== Thr-Gln ==

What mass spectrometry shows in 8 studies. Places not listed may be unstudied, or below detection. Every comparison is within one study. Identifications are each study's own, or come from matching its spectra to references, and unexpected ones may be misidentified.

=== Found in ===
* cultured cells (Eggerthella lenta) | 1 study
* cultured cells (Fusobacterium nucleatum) | 1 study
* jejunum lumen (Homo sapiens) | 1 study
* intestinal lumen (Homo sapiens) | 1 study
* stool (Homo sapiens) | 1 study
* A549 cells (Homo sapiens) | 1 study
* A549 cells (Homo sapiens with Rickettsia parkeri) | 1 study
* cecal contents (Mus musculus) | 1 study
* cecal contents (Mus musculus with Eggerthella lenta) | 1 study
* large intestine contents (Mus musculus) | 1 study
* large intestine contents (Mus musculus with Eggerthella lenta) | 1 study
* small intestine contents (Mus musculus) | 1 study
* small intestine contents (Mus musculus with Eggerthella lenta) | 1 study
* feces (microbial community with Homo sapiens) | 1 study

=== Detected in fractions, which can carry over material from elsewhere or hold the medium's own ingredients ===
* cultured cells, culture medium (Veillonella parvula) | 1 study

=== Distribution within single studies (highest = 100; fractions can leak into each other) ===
* Mus musculus: hypothalamus 100, pons 97, medulla 81, midbrain 80, down to olfactory bulb 26

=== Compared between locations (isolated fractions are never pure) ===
* Mus musculus | cerebellum vs cerebral cortex, both 16 weeks old | 3.6x lower (n=16)
* brain regions of 92-week-old wild-type C57BL/6N mice | olfactory bulb vs cerebral cortex | 2.4x lower (n=15)